== Aspartoacylase (ASPA) in Sus scrofa [B1PK17] ==

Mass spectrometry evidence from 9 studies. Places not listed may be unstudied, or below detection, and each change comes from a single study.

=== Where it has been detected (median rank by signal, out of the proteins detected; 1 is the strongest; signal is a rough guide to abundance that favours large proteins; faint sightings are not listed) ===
• kidney	no. 360 of 3300 (1 study)
• fermented sausage (Sus scrofa with Lactococcus lactis)	no. 370 of 1900 (1 study)
• caudate nucleus	no. 1100 of 5100 (1 study)
• liver	no. 860 of 1500 (1 study)
• cerebral cortex	no. 1600 of 4600 (1 study)
• airway leukocytes	no. 1300 of 2400 (1 study)
• lung	no. 2000 of 4200 (2 studies, 1300 to 2700)
• distal colon	no. 1900 of 3200 (1 study)
• lung	no. 2500 of 4600 (1 study)

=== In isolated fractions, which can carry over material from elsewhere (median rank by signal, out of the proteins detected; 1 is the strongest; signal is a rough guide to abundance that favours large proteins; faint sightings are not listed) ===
• kidney, cytosol	no. 240 of 1600 (1 study)